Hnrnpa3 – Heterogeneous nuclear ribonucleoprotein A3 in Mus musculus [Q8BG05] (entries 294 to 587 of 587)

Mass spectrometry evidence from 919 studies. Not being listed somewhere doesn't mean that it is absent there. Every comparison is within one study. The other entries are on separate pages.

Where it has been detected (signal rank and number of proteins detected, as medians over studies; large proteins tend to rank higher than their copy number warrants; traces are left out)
• hepatocytes — rank 480 of 3900 (5 studies, 250 to 790)
• medial forebrain bundle — rank 300 of 1500 (1 study)
• Hepa 1-6 cells — rank 610 of 6100 (2 studies, 130 to 1100)
• submandibular gland — rank 480 of 3900 (1 study)
• morula — rank 390 of 2400 (4 studies, 260 to 550)
• left ventricle — rank 560 of 4700 (6 studies, 260 to 3400)
• caudate putamen — rank 310 of 1500 (1 study)
• soleus muscle — rank 540 of 4200 (7 studies, 380 to 780)
• ventral mesencephalon — rank 320 of 1500 (1 study)
• periodontal ligament — rank 190 of 500 (1 study)
• dentate gyrus — rank 540 of 3800 (2 studies, 190 to 880)
• 8-cell embryo — rank 430 of 2400 (3 studies, 370 to 700)
• corpus callosum — rank 640 of 5100 (2 studies, 420 to 860)
• rectus femoris muscle — rank 460 of 2700 (1 study)
• heart left ventricle — rank 460 of 2500 (6 studies, 430 to 930)
• glomerular endothelial cells — rank 600 of 4000 (1 study)
• quadriceps muscle — rank 540 of 3100 (3 studies, 250 to 1000)
• brown adipose tissue — rank 600 of 3800 (12 studies, middle half 540 to 810)
• lineage-negative bone marrow cells — rank 610 of 4000 (1 study)
• primary hepatocytes — rank 680 of 4900 (2 studies, 250 to 1100)
• cortical projection neurons — rank 370 of 1400 (1 study)
• nucleus accumbens — rank 400 of 1700 (4 studies, 300 to 1300)
• heart — rank 580 of 3400 (35 studies, middle half 450 to 790)
• tibialis anterior muscle — rank 440 of 1900 (4 studies, 250 to 780)
• sperm — rank 630 of 3800 (2 studies, 460 to 800)
• heart infarct border zone — rank 550 of 2900 (1 study)
• cardiomyocytes — rank 640 of 3400 (4 studies, 510 to 1100)
• gastrocnemius muscle — rank 640 of 3400 (5 studies, 540 to 790)
• MII oocytes — rank 800 of 5200 (3 studies, 490 to 1900)
• 2-cell embryo — rank 490 of 1800 (2 studies, 470 to 510)
• skeletal muscle — rank 650 of 3300 (15 studies, middle half 290 to 700)
• MPC3 cells — rank 580 of 2500 (1 study)
• intestinal smooth muscle — rank 360 of 960 (1 study)
• 1-cell embryo — rank 540 of 2000 (2 studies, 500 to 570)
• type II pneumocytes — rank 500 of 1600 (1 study)
• flexor digitorum brevis muscle — rank 520 of 1700 (1 study)
• metaphase II oocytes — rank 520 of 1600 (1 study)
• muscle-tendon junction — rank 780 of 3400 (1 study)
• GT1-7 cells — rank 830 of 3700 (1 study)
• ear dermis — rank 610 of 2000 (1 study)
• gonadal white adipose tissue — rank 450 of 1000 (1 study)
• extensor digitorum longus muscle — rank 810 of 3400 (2 studies, 680 to 940)
• 4-cell embryo — rank 580 of 1700 (4 studies, 480 to 890)
• small mesenteric artery — rank 480 of 1100 (1 study)
• embryo — rank 1100 of 5400 (2 studies, 150 to 2100)
• mini-oocytes — rank 1200 of 6000 (1 study)
• late 2-cell embryo — rank 1100 of 5200 (2 studies, 910 to 1300)
• saliva — rank 820 of 2700 (1 study)
• bronchoalveolar lavage fluid — rank 510 of 1100 (3 studies, 78 to 560)
• CT26 cells — rank 750 of 2100 (1 study)
• triceps brachii muscle — rank 750 of 2000 (1 study)
• middle cerebral artery — rank 570 of 1100 (1 study)
• ventral tegmental area — rank 990 of 3200 (1 study)
• late 1-cell embryo — rank 1300 of 5200 (2 studies, 930 to 1700)
• KP-1 cells — rank 1200 of 3600 (1 study)
• blood plasma — rank 860 of 1700 (2 studies, 560 to 1200)
• full-grown oocytes — rank 1200 of 3200 (2 studies, 540 to 1800)
• synovial fluid — rank 940 of 2000 (1 study)
• lens fiber cells — rank 1100 of 2300 (1 study)
• cerebrospinal fluid — rank 1000 of 2000 (2 studies, 870 to 1200)
• mesangial cells — rank 1400 of 3500 (1 study)
• LSK hematopoietic stem and progenitor cells — rank 960 of 1500 (1 study)
• right atrium — rank 2000 of 5500 (2 studies, 280 to 3700)
• reticulocytes — rank 1400 of 2000 (1 study)
• KPK cells — rank 2100 of 3700 (1 study)
• peripheral nerve — rank 1900 of 2900 (1 study)
• alveolar macrophages — rank 2500 of 4000 (1 study)
• hippocampal graft (Homo sapiens with Mus musculus) — rank 4200 of 7600 (1 study)

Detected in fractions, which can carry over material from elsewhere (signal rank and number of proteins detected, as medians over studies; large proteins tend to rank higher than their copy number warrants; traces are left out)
• brain, nucleus — rank 3 of 1600 (2 studies, 2 to 4)
• liver, nucleus — rank 4 of 2800 (1 study)
• kidney, nuclear extract — rank 8 of 7200 (1 study)
• J774 macrophages, light membranes — rank 8 of 3100 (1 study)
• embryonic stem cells, nuclear extract — rank 8 of 3200 (2 studies, 7 to 10)
• embryonic stem cells, nucleus — rank 11 of 4200 (3 studies, 2 to 18)
• liver, nuclear extract — rank 15 of 6500 (1 study)
• pluripotent stem cells, chromatin — rank 14 of 5600 (1 study)
• iKras PDAC cells, RNA-bound proteins (OOPS interface) — rank 10 of 2200 (1 study)
• embryonic fibroblasts, chromatin gradient fraction 2 — rank 11 of 1900 (1 study)
• bone marrow, membranes — rank 26 of 8500 (1 study)
• pachytene/diplotene/diakinesis spermatocytes, chromatin — rank 13 of 2000 (1 study)
• hepatic stellate cells, membranes — rank 18 of 3900 (1 study)
• brain, pericentric heterochromatin — rank 16 of 2800 (1 study)
• lung, nuclear extract — rank 30 of 7400 (1 study)
• embryonic stem cells, chromatin — rank 21 of 3400 (6 studies, 17 to 160)
• liver, pericentric heterochromatin — rank 17 of 2100 (1 study)
• mesothelial cells, membranes — rank 30 of 6000 (1 study)
• leptotene/zygotene spermatocytes, chromatin — rank 16 of 1700 (1 study)
• early differentiated embryonic stem cells, chromatin — rank 29 of 4200 (1 study)
• C2C12 cells, nucleus — rank 35 of 5800 (1 study)
• embryonic fibroblasts, chromatin gradient fraction 3 — rank 15 of 990 (1 study)
• epiblast stem cells, chromatin — rank 32 of 4000 (1 study)
• embryonic fibroblasts, chromatin gradient fraction 4 — rank 25 of 1900 (1 study)
• dental epithelium, nucleus — rank 28 of 2000 (1 study)
• Neuro-2a cells, insoluble fraction — rank 18 of 800 (1 study)
• induced regulatory T cells, cell surface — rank 33 of 2400 (1 study)
• brain microvessels, microvascular fragments — rank 67 of 9100 (1 study)
• iKras PDAC cells, OOPS organic phase — rank 39 of 2600 (1 study)
• retina outer nuclear layer, outer nuclear layer — rank 45 of 3200 (1 study)
• forebrain excitatory neurons, nucleus — rank 38 of 2100 (1 study)
• cancer-associated fibroblasts, culture medium — rank 50 of 3400 (1 study)
• brain, RNA-bound proteins (XRNAX) — rank 27 of 670 (1 study)
• pancreas, soluble fraction — rank 68 of 4000 (1 study)
• bone marrow, cytoplasm — rank 98 of 7300 (1 study)
• small intestinal epithelial cells, membranes — rank 97 of 6400 (1 study)
• liver, extracellular matrix — rank 79 of 2800 (1 study)
• MIN6 cells, culture medium — rank 50 of 1100 (1 study)
• RAW264.7 cells, extracellular vesicles — rank 51 of 930 (1 study)
• bone marrow neutrophils, neutrophil extracellular traps — rank 120 of 4600 (1 study)
• embryonic stem cells, cytosol — rank 100 of 3300 (1 study)
• stem cells, chromatin — rank 130 of 4300 (1 study)
• bone marrow neutrophils, neutrophil extracellular traps (Mus musculus with SFTS virus) — rank 130 of 4200 (1 study)
• spinal cord, insoluble fraction — rank 130 of 3800 (1 study)
• retina, membranes — rank 140 of 4200 (1 study)
• RAW264.7 cells, phagosomes — rank 130 of 2800 (1 study)
• testis, 80S ribosomes — rank 92 of 1300 (1 study)
• cortical cultures, culture medium (Mus musculus with Human alphaherpesvirus 1) — rank 140 of 2600 (1 study)
• MC38 cells, culture medium — rank 120 of 1800 (1 study)
• hepatocytes, culture medium — rank 110 of 1400 (1 study)
• brain, synaptoneurosomes — rank 200 of 4300 (1 study)
• bone marrow-derived dendritic cells, phagosomes — rank 150 of 2300 (1 study)
• MIN6 cells, extracellular vesicles — rank 110 of 1100 (1 study)
• prostate dorsolateral lobe, extracellular matrix — rank 120 of 1200 (1 study)
• splenic dendritic cells, intracellular compartment — rank 140 of 1500 (1 study)
• mast cell intracellular traps, secretome — rank 75 of 440 (1 study)
• mast cells, secretome — rank 66 of 340 (1 study)
• blood plasma, extracellular vesicles — rank 150 of 1500 (1 study)
• pancreatic cancer cells, culture medium — rank 200 of 2800 (1 study)
• liver, post-nuclear supernatant — rank 250 of 3800 (1 study)
• pancreatic ductal adenocarcinoma cells, integrin adhesion complexes — rank 85 of 420 (1 study)
• brain endothelial cells, culture medium — rank 190 of 2000 (1 study)
• cortical cultures, culture medium — rank 210 of 2500 (1 study)
• Engelbreth-Holm-Swarm sarcoma, extracellular matrix — rank 170 of 1600 (1 study)
• brain, ribosomes — rank 82 of 340 (1 study)
• T cells, extracellular vesicles — rank 110 of 620 (1 study)
• bone marrow-derived macrophages, phagosomes — rank 210 of 2100 (1 study)
• small intestinal epithelial cells, cytosol — rank 330 of 4900 (1 study)
• tail tendon, soluble fraction — rank 240 of 2600 (1 study)
• hepatic stellate cells, cytosol — rank 280 of 3100 (1 study)
• bone marrow-derived macrophages, culture medium — rank 180 of 1200 (1 study)
• C2C12 cells, cytoplasm — rank 430 of 6900 (1 study)
• B16-F10 cells, protein aggregates — rank 200 of 1400 (1 study)
• heart, membranes — rank 380 of 4900 (1 study)
• lung, soluble fraction — rank 240 of 1900 (1 study)
• GT1-7 cells, mitochondria — rank 330 of 3400 (1 study)
• lung, insoluble fraction — rank 260 of 2000 (1 study)
• embryonic fibroblasts, culture medium — rank 270 of 2200 (2 studies, 210 to 340)
• retina photoreceptor segments, photoreceptor segments — rank 330 of 3000 (1 study)
• bone marrow-derived macrophages, extracellular vesicles — rank 170 of 830 (1 study)
• skeletal muscle, insoluble fraction — rank 250 of 1800 (1 study)
• heart, decellularized extracellular matrix — rank 310 of 2600 (1 study)
• cerebellum, synaptic membranes — rank 340 of 3000 (1 study)
• splenic dendritic cells, plasma membrane — rank 230 of 1400 (1 study)
• 8661 pancreatic cancer cells, culture medium — rank 320 of 2600 (1 study)
• E0771 LM2 cells, plasma membrane — rank 360 of 3300 (1 study)
• tail tendon, high salt/SDS extract — rank 210 of 1100 (1 study)
• MH-S cells, extracellular vesicles — rank 420 of 4300 (1 study)
• frontal cortex, synaptosomes — rank 360 of 3000 (1 study)
• gonadal white adipocytes, culture medium — rank 570 of 6900 (1 study)
• cerebral cortex, synaptoneurosomes — rank 650 of 8600 (1 study)
• Melan-a cells, culture medium — rank 210 of 850 (1 study)
• embryonic stem cells, ribosome-associated proteins — rank 200 of 730 (1 study)
• hippocampus, soluble fraction — rank 300 of 1500 (1 study)
• astrocytes, culture medium — rank 450 of 3400 (1 study)
• embryonic stem cells, acid-extracted histones — rank 270 of 1200 (1 study)
• kidney, extracted fraction — rank 380 of 2300 (1 study)
• dermal microvascular endothelial cells, extracellular vesicles — rank 460 of 3300 (1 study)
• Tm1 cells, culture medium — rank 250 of 940 (1 study)
• embryonic stem cells, ribosome pellet — rank 220 of 730 (1 study)
• skeletal muscle, soluble fraction — rank 460 of 3100 (1 study)
• cortical neurons, axons — rank 280 of 1100 (1 study)
• mesothelial cells, cytosol — rank 550 of 4200 (1 study)
• brain endothelial cells, extracellular vesicles — rank 600 of 4900 (1 study)
• B16-F10 cells, extracellular vesicles — rank 320 of 1300 (1 study)
• cerebral cortex, cytosol — rank 780 of 8200 (1 study)
• pancreas, extracellular matrix-enriched fraction — rank 300 of 1200 (1 study)
• heart, mitochondria — rank 370 of 1700 (1 study)
• primary hepatocytes, culture medium — rank 490 of 2900 (1 study)
• gastrocnemius muscle, soluble fraction — rank 600 of 4300 (1 study)
• 3T3-J2 fibroblasts, culture medium — rank 310 of 1100 (1 study)
• T-cell blasts, exosomes — rank 540 of 3100 (1 study)
• brown adipose tissue, mitochondria — rank 640 of 4300 (1 study)
• brown adipocytes, mitochondria — rank 570 of 3200 (1 study)
• embryonic stem cells, mitotic chromosomes — rank 570 of 3100 (1 study)
• hippocampus, cytosol — rank 920 of 7800 (1 study)
• liver, membranes — rank 620 of 3500 (1 study)
• reprogrammed hepatocytes, culture medium — rank 430 of 1700 (1 study)
• T-cell blasts, T-cell immunological synaptosomes — rank 630 of 3300 (1 study)
• heart left ventricle, soluble fraction — rank 710 of 3800 (1 study)
• cortical neuron soma, soma — rank 880 of 5800 (1 study)
• SCLC cells, extracellular vesicles — rank 560 of 2300 (1 study)
• lung, extracellular vesicles — rank 720 of 3600 (1 study)
• cerebral cortex, synaptosomes — rank 1100 of 8100 (1 study)
• 9091 pancreatic cancer cells, culture medium — rank 650 of 2700 (1 study)
• GT1-7 cells, light organelle pellet — rank 740 of 3500 (1 study)
• intestinal organoids, mitochondria — rank 660 of 2700 (1 study)
• liver, cytoplasm — rank 1000 of 6600 (1 study)
• inferior colliculus, synaptosome-enriched P2 fraction — rank 910 of 4700 (1 study)
• hippocampus, synaptosomes — rank 1000 of 5600 (2 studies, 580 to 1400)
• hippocampus, synaptic membranes — rank 780 of 2900 (1 study)
• striatum, synaptic membranes — rank 800 of 3000 (1 study)
• embryonic fibroblasts, membranes — rank 950 of 3700 (1 study)
• striatum, synaptosomes — rank 1500 of 7800 (1 study)

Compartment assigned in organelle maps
• nucleus — RAW264.7 cells
• nucleus, non-chromatin — E14TG2a cells

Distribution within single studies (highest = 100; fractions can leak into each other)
• blastocyst 100, morula 36, 8-cell embryo 16, germinal vesicle oocytes 16, down to 2-cell embryo 11
• spleen 100, thymus 68, lung 26, kidney 10
• blastocyst 100, morula 46, 8-cell embryo 32, MII oocytes 30, down to 4-cell embryo 24
• microglia 100, cultured microglia 21, BV-2 cells 15
• large intestine 100, bone marrow 98, lung 92, liver 87, down to skeletal muscle 33
• paw skin 100, dorsal root ganglion 81, sciatic nerve 47, dorsal spinal cord 46
• fractions of neural stem cells: nucleus 100, whole 22, cytosol 19
• fractions of 4T1 cells: large extracellular vesicles 100, small extracellular vesicles 87, blebbisomes 78, 2800 g pellet 47, down to motile vesicles 10

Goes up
• trametinib plus nintedanib (7 days) vs untreated [secreted proteins in concentrated culture supernatant of mouse 9091 pancreatic cancer cells]: 1.6-fold (n=3)
• blastocyst vs full-grown oocyte [blastocysts from C57BL/6J female x PWK/PhJ male mice, cultured in vitro from 8-cell embryos vs full-grown oocytes of C57BL/6J female mice]: 4.3-fold (n=2)
• sorafenib vs DMSO [C2C12 mouse myotubes]: 1.7-fold (n=3)
• ZNG1 mutant vs wild type, both with Beng50 [cultured mouse cells with mutant ZNG1 vs cultured mouse cells with wild-type ZNG1]: 2-fold (n=4)
• heterozygous Chchd10 mutant knock-in vs wild type [heart tissue of mice]: 1.5-fold (n=4)
• Taz knockout vs wild type, both on regular chow [heart of mice fed regular chow or nicotinamide riboside chow]: 1.6-fold (n=6)
• unilateral ureteral obstruction vs sham operation [kidney of adult mice]: 2.3-fold (n=5)
• DEN-induced tumor vs nontumor tissue of DEN-treated mice [mitochondria isolated from liver of adult C3H/HeJ mice]: 4.3-fold (n=9)
• Apc/Smad4 intestinal cancer cachexia vs wild-type littermates, females [liver of C57BL/6N-background mice]: 1.4-fold (n=2)
• MYC-driven hepatocellular carcinoma (MYC on) vs normal liver (MYC off) [liver of LAP-tTA/tetO-MYC mice]: 3.4-fold (n=9)
• NRF1 knockout vs control [liver of adult C57BL/6 mice]: 1.9-fold (n=12)
• Ba-EVs (periodontitis model) vs control EVs [extracellular vesicles from mouse macrophage cultures]: 1.4-fold (n=3)
• IgE, IL-4 and IL-33 vs untreated [cultured primary mouse mast cells]: 1.6-fold (n=4)
• 4F mini-oocytes (day 21) vs in vivo fully grown oocytes [oocyte-like cells (mini-oocytes) induced in culture from mouse embryonic stem cells vs fully grown oocytes collected from ovaries of mice]: 2.4-fold (n=3)
• 8F mini-oocytes (day 21) vs in vivo fully grown oocytes [oocyte-like cells (mini-oocytes) induced in culture from mouse embryonic stem cells vs fully grown oocytes collected from ovaries of mice]: 1.7-fold (n=3)
• morula vs 8-cell embryo [mouse oocytes and pre-implantation embryos, zona pellucida removed]: 2.2-fold (n=2)
• Erk1 R84H vs wild-type Erk1, day 3 [NIH3T3 mouse fibroblast stable clones expressing human Erk1]: 1.6-fold (n=3)
• Ube2h conditional knockout (Vav1-Cre) vs wild type [sorted blood reticulocytes of mice]: 1.4-fold (n=3)
• Maea conditional knockout (Vav1-Cre) vs wild type [sorted blood reticulocytes of mice]: 1.6-fold (n=2)
• Pkp2 conditional knockout vs control [right ventricle of mice]: 1.9-fold (n=5)
• old vs young [back skin of mice]: 2.1-fold (n=4)
• NHWD870 (4 mg/kg, 3 weeks) vs untreated [testis of six-week-old male C57 mice]: 1.4-fold (n=3)

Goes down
• low-quality vs standard-quality feeder layer, medium at 16 h [conditioned medium of lethally irradiated mouse 3T3-J2 fibroblast feeder cells]: 1.7-fold (n=3)
• carbon black (162 µg, day 1) vs vehicle control [bronchoalveolar lavage fluid of mice after intratracheal instillation]: 3.9-fold (n=3)
• 12 weeks high-fat diet vs chow diet, in wild type [brown adipose tissue of mice]: 1.6-fold (n=4)
• CD3/CD28 activation for 48 h vs non-stimulated, empty vector [primary CD4+ T cells from mice transduced with an empty vector]: 1.6-fold (n=4)
• CD3/CD28 stimulation for 48 h vs not stimulated, Foxk1 knockout [CD8+ T cells from wild-type mice]: 1.6-fold (n=4)
• wild-type C. rodentium-attached cells (6 dpi) vs uninfected [EpCAM+ colonic epithelial cells sorted from distal colon of C57BL/6 mice]: 1.6-fold (n=3)
• CRM12 C. rodentium-attached cells (6 dpi) vs uninfected [EpCAM+ colonic epithelial cells sorted from distal colon of C57BL/6 mice]: 1.9-fold (n=3)
• differentiated enterocyte-like state (Wnt inhibition with IWP-2) vs crypt-like state (Wnt stimulation with CHIR99021) [mini-gut organoids grown from mouse Lgr5+ intestinal stem cells in Matrigel]: 1.7-fold (n=3)
• differentiated (Wnt inhibition, IWP-2) vs crypt-like (Wnt stimulation, CHIR99021) [mini-gut organoids grown in Matrigel from mouse Lgr5+ intestinal stem cells]: 1.6-fold (n=3)
• 4 weeks vs 1 week of age [kidney of C57BL/6J mice]: 1.8-fold (n=10)
• postnatal day 30 vs postnatal day 1, wild type [whole lenses of postnatal day 30 C57BL/6J mice vs whole lenses of postnatal day 1 C57BL/6J mice]: 1.5-fold (n=3)
• MARCH1 overexpression vs control vector [cell-surface proteins captured from mouse M1 myeloid leukemia cells]: 1.5-fold (n=5)
• RNF185 shRNA knockdown vs empty pLKO vector control [mouse prostate cancer MPC3 cells]: 1.8-fold (n=3)
• cycloheximide vs control [mouse NIH/3T3 fibroblasts]: 1.6-fold (n=4)

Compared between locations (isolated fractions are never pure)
• MoVes vs small EVs [extracellular vesicles from mouse 4T1 breast cancer cells]: 7.5-fold lower (n=3)
• MoVes vs large EVs [extracellular vesicles from mouse 4T1 breast cancer cells]: 11-fold lower (n=3)
• isolated brain endothelial cells vs full brain tissue [Mus musculus]: 2.2-fold higher (n=4)
• cerebellum vs hippocampus, males [Mus musculus synaptic membranes]: 2.2-fold higher (n=4)
• dentate gyrus granule cells vs CA pyramidal cells [Mus musculus]: 2-fold higher (n=2)
• dorsal spinal cord vs dorsal root ganglia [Mus musculus]: 1.7-fold lower (n=6)
• nuclear extract vs cytosolic fraction [fractions of E14 mouse embryonic stem cells]: 5.5-fold higher (n=2)
• kidney vs brain [Mus musculus]: 1.3-fold lower (n=2)
• liver vs brain [Mus musculus]: 1.3-fold lower (n=2)
• lung vs kidney [Mus musculus]: 2.2-fold higher (n=3)
• lung vs liver [Mus musculus membranes]: 3.6-fold higher (n=3)
• lung vs liver, ZT7 [Mus musculus nuclear extract]: 1.5-fold lower (n=3)
• mesangial cells vs endothelial cells [Mus musculus]: 1.9-fold lower (n=5)
• nucleus vs whole cell input [mouse neural stem cells]: 4.5-fold higher (n=4)
• nucleus vs cytosol [mouse neural stem cells]: 5.2-fold higher (n=4)
• outer nuclear layer vs photoreceptor segments, in control mice [Mus musculus]: 7.1-fold higher (n=6)
• TIS vs parental cell lysate [Mus musculus T-cell blasts]: 12-fold lower (n=3)
• exosomes vs parental cell lysate [Mus musculus T-cell blasts]: 6.5-fold lower (n=3)
• TIS vs parental cell lysate [Mus musculus T-cell blasts]: 4.8-fold lower (n=3)
• exosomes vs parental cell lysate [Mus musculus T-cell blasts]: 2.4-fold lower (n=3)
• thymus vs spleen [Mus musculus]: 1.6-fold lower (n=3)

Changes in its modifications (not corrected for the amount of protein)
• S112 phosphorylation (Q8BG05): EPO vs untreated, wild-type JAK2 [mouse Ba/F3 pro-B cells expressing JAK2]: quantified only in WT EPO (n=4)
• S112 phosphorylation (Q8BG05): HBSS starvation (1 h) vs fed DMEM, in ULK1-re-expressing cells [ULK1/ULK2 double knockout mouse embryonic fibroblasts]: 1.6-fold lower (n=5)
• S112 phosphorylation (Q8BG05): 32 °C vs 37 °C, both in 350 mOsm/l medium [quiescent primary lung fibroblasts from mice, grown to confluence in culture]: 1.7-fold lower (n=2)
• S112 and/or S116 phosphorylation (Q8BG05): TNF vs untreated, both insulin-stimulated [mouse 3T3-L1 adipocytes differentiated in culture]: 2.1-fold higher (n=4)
• S112 and/or S116 phosphorylation (Q8BG05): TNF vs untreated, both unstimulated [mouse 3T3-L1 adipocytes differentiated in culture]: 3.4-fold higher (n=4)
• S116 phosphorylation (Q8BG05): BCNU and auranofin (2 h) vs untreated, both stimulated with insulin [3T3-L1 adipocytes differentiated in culture from fibroblasts]: 1.9-fold higher (n=4)
• S116 phosphorylation (Q8BG05): EPO vs untreated, wild-type JAK2 [mouse Ba/F3 pro-B cells expressing JAK2]: 2.8-fold higher (n=4)
• S116 phosphorylation (Q8BG05): quizartinib (24 h) vs untreated [mouse Ba/F3 cells expressing FLT3-ITD with the insertion in the juxtamembrane domain]: 3.6-fold higher (n=4)
• S116 phosphorylation (Q8BG05): 32 °C vs 37 °C, both in 350 mOsm/l medium [quiescent primary lung fibroblasts from mice, grown to confluence in culture]: 1.9-fold lower (n=2)
• S14 phosphorylation (Q8BG05): 6 h of epiblast-like cell induction vs untreated [mouse embryonic stem cells (E14TG2a) differentiated towards epiblast-like cells]: quantified only in 6 h (n=4)
• S14 phosphorylation (Q8BG05): day 3 vs day 1 after plating, wild-type Erk1 [mouse NIH3T3 cell clones stably expressing human Erk1]: 4.2-fold lower (n=3)
• S351 phosphorylation (Q8BG05): high KCl (56 mM, 5 min) vs low KCl (5.6 mM, 5 min) [cultured hippocampal neurons from mouse embryos (DIV21)]: 1.6-fold higher (n=4)
• S351 phosphorylation (Q8BG05): pilocarpine-induced status epilepticus vs mock treatment, both 4 h after, diazepam given to both [hippocampus of adult male C57BL/6N mice]: 1.6-fold higher (n=4)
• S358 phosphorylation (P51991): 4OHT induction of cRAF-ErT2 (2 h) vs non-induced, both with DMSO [Erk1-knockout, Erk2-null mouse embryonic stem cells expressing analogue-sensitive Erk2 Q103A and inducible cRAF-ErT2]: 1.4-fold lower (n=3)
• S359 phosphorylation (Q8BG05): chronic insulin vs untreated, both insulin-stimulated [mouse 3T3-L1 adipocytes differentiated in culture]: 1.5-fold higher (n=4)
• S359 phosphorylation (Q8BG05): JAK2 V617F vs wild-type JAK2, both untreated [mouse Ba/F3 pro-B cells expressing JAK2]: 3.7-fold higher (n=4)
• S359 phosphorylation (Q8BG05): EPO vs untreated, wild-type JAK2 [mouse Ba/F3 pro-B cells expressing JAK2]: 2.6-fold higher (n=4)
• S359 phosphorylation (Q8BG05): Ybx1 shRNA knockdown vs non-targeting shRNA [mouse Ba/F3 pro-B cells expressing JAK2 V617F]: 1.9-fold higher (n=4)
• S359 phosphorylation (Q8BG05): TrkC D240A;D242A knock-in vs wild type [cortex of 4-6 week-old mice]: 1.7-fold lower (n=4)
• S359 phosphorylation (Q8BG05): 32 °C vs 37 °C, both in 350 mOsm/l medium [quiescent primary lung fibroblasts from mice, grown to confluence in culture]: 1.4-fold higher (n=2)
• S367 phosphorylation (Q8BG05): JAK2 V617F vs wild-type JAK2, both untreated [mouse Ba/F3 pro-B cells expressing JAK2]: quantified only in V617F untreated (n=4)
• S367 phosphorylation (Q8BG05): ruxolitinib and EPO vs EPO alone, wild-type JAK2 [mouse Ba/F3 pro-B cells expressing JAK2]: quantified only in WT RUX+EPO (n=4)
• S43 phosphorylation (Q8BG05): 450 mOsm/l medium vs 350 mOsm/l control, both at 37 °C [quiescent primary lung fibroblasts from mice, grown to confluence in culture]: 1.6-fold lower (n=2)
• S43 phosphorylation (Q8BG05): 32 °C vs 37 °C, both in 350 mOsm/l medium [quiescent primary lung fibroblasts from mice, grown to confluence in culture]: 2-fold lower (n=2)
• Y361 phosphotyrosine (Q8BG05): Fgfr2 lacking exon 18 vs full-length Fgfr2 [mouse NMuMG mammary epithelial cells stably expressing the indicated construct]: 1.5-fold lower (n=3)